## SM 20:1;O2/18:0

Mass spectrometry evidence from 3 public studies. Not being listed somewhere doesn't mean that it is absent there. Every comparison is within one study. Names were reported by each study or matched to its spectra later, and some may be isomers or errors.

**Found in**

- right ventricle (Ovis aries)	2 studies
- cerebral cortex (Mus musculus)	1 study
- cerebellum (Mus musculus)	1 study
- hippocampus (Mus musculus)	1 study
- hypothalamus (Mus musculus)	1 study
- medulla (Mus musculus)	1 study
- midbrain (Mus musculus)	1 study
- olfactory bulb (Mus musculus)	1 study
- pons (Mus musculus)	1 study
- thalamus (Mus musculus)	1 study
- basal ganglia (Mus musculus)	1 study

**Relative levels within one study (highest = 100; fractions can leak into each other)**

- Mus musculus: hypothalamus 100, thalamus 98, midbrain 86, pons 79, down to olfactory bulb 41

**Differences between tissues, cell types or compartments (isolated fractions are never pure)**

- olfactory bulb vs cerebral cortex, in brain regions of 92-week-old wild-type C57BL/6N mice: 1.7× lower (n=15)